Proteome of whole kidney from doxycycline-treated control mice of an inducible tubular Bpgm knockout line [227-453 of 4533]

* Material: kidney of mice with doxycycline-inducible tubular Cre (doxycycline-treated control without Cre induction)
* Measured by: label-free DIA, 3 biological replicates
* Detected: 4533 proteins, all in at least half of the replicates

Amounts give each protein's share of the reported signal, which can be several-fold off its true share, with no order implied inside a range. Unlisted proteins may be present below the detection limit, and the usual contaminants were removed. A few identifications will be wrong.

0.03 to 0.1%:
* Aadac
* Aass
* Abcd3
* Abhd14b
* Acaa1b/Acaa1a
* Acadvl
* Aco1
* Acot9
* Acox1
* Acsf2
* Acsl1
* Acsm1
* Acsm3
* Actn4
* Actr3
* Aifm1
* Ak2
* Ak3
* Akr1b1
* Akr7a2
* Aldh8a1
* Amacr
* Anpep
* Anxa5
* Apeh
* Aqp1
* Arf5
* Arpc4
* Asl
* Atp5if1
* Atp5mk
* Atp6v0c
* Atp6v1e1
* Atp6v1g1
* Atp6v1h
* Auh
* Bcat2
* Bdh2
* Bpnt1
* Bsg
* C3
* Calb1
* Canx
* Celf1
* Ces1d
* Ces1f
* Chdh
* Clic1
* Cndp2
* Coq3
* Cotl1
* Cox5a
* Cox5b
* Cox6b1
* Cpt1a
* Crot
* Cryzl2
* Csad
* Cth
* Ctnna1
* Ctsb
* Dao
* Dbt
* Dhrs4
* Echdc2
* Eci3
* Eef1d
* Eef2
* Eif4a1
* Eif4a2/Eif4a1
* Emb
* Enpp3
* Ephx2
* Etfdh
* Ezr
* Fabp4
* Fmo1
* Fxyd2
* Galm
* Gatd3
* Gdi2
* Gk
* Gnb4/Gnb1/Gnb2
* Grhpr
* Gsn
* Gss
* Gsta3
* Gsto1
* H2az1/H2az2
* Haao
* Hagh
* Hibadh
* Hint2
* Hk1
* Hmgb1
* Hnrnpa3
* Hnrnpc
* Hnrnpk
* Hsd11b2
* Hsp90aa1
* Hsp90b1
* Hspe1
* Hspg2
* Idh3a
* Idh3g
* Immt
* Impa1
* Isoc1
* Isoc2a
* L3hypdh
* Lactb2
* Ldhd
* Lmnb2
* Lyz2
* Mccc2
* Mep1a
* Mep1b
* Miox
* Msn
* Mthfd1
* Mtnd4
* Naca
* Nampt
* Napg
* Ndrg1
* Ndufa10
* Ndufa12
* Ndufa13
* Ndufa2
* Ndufa7
* Ndufb10
* Ndufb11
* Ndufb4
* Ndufb5
* Ndufb6
* Ndufc2
* Ndufs2
* Ndufs4
* Ndufv1
* Nipsnap1
* Nup85
* P4hb
* Papss2
* Park7
* Pbld1
* Pbld2/Pbld1
* Pcbd1
* Pdia3
* Pgam2
* Pgd
* Phb1
* Picalm
* Pipox
* Pls3
* Ppib
* Psmd5
* Pzp
* Rab11b
* Rab7a
* Rack1
* Rap1a/Rap1b
* Ren1
* Rhoc/Rhoa
* Rpl11
* Rpl12
* Rpl13
* Rpl13a
* Rpl21
* Rpl26
* Rpl28
* Rpl4
* Rpl6
* Rpl7a
* Rpl8
* Rplp0
* Rps10
* Rps13
* Rps14
* Rps15a
* Rps16
* Rps18
* Rps25
* Rps26
* Rps3
* Rps3a
* Rps9
* Samm50
* Sardh
* Sdhc
* Sdr39u1
* Sec63
* Serpina3k
* Sfxn1
* Shmt2
* Slc12a1
* Slc22a8
* Slc25a13
* Slc3a2
* Slc4a4
* Slc5a2
* Slc6a19
* Snx3
* Sptbn1
* Srsf3
* Sucla2
* Suclg2
* Sult1d1
* Taldo1
* Tgm2
* Tpm3
* Tpmt
* Trap1
* Tubb5
* Txn
* Uba1
* Ugt1a2
* Ugt1a7
* Ugt3a2
* Vat1
* Vcp
* Vim
* Vps26a
* Vwa8
* Wdr1
* Xpnpep1
* Ybx1
* Ylpm1